**Insrr (Insulin receptor-related protein) in Mus musculus**

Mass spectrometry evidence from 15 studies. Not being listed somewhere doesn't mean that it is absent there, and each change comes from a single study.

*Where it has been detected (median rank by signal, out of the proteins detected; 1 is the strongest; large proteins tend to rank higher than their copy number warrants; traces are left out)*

thoracic aorta — #360 of 7900 (1 study)
gastrocnemius muscle — #480 of 2600 (2 studies, 230 to 720)
IMG microglial cells — #1100 of 8300 (1 study)
astrocytes — #3000 of 6100 (1 study)
pancreatic islets — #3800 of 8400 (3 studies, 2900 to 4000)
anterior presomitic mesoderm — #3900 of 7800 (1 study)
kidney tubules — #4400 of 6600 (1 study)

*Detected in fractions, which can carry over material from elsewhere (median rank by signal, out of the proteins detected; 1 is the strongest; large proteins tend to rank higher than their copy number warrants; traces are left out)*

small intestinal epithelial cells, cytosol — #400 of 4900 (1 study)
striatum synaptosomes, synaptosomes — #460 of 2500 (1 study)
hepatic stellate cells, cytosol — #560 of 3100 (1 study)
bone marrow neutrophils, neutrophil extracellular traps (Mus musculus with SFTS virus) — #970 of 4200 (1 study)
bone marrow neutrophils, neutrophil extracellular traps — #1100 of 4600 (1 study)
small intestinal epithelial cells, membranes — #1900 of 6400 (1 study)

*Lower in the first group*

beta-cell Vps41 knockout vs floxed control [pancreatic islets of female mice]: 3.2x (n=3)

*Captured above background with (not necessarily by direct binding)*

PSD95 turboID vs cytosolic turboID [streptavidin pull-downs of biotinylated proteins from mouse cortical neurons]: 2.6x (n=2)

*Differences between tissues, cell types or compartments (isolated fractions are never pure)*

GFP-positive interneurons vs GFP-negative cells, both sham [Mus musculus]: 6.1x higher (n=6)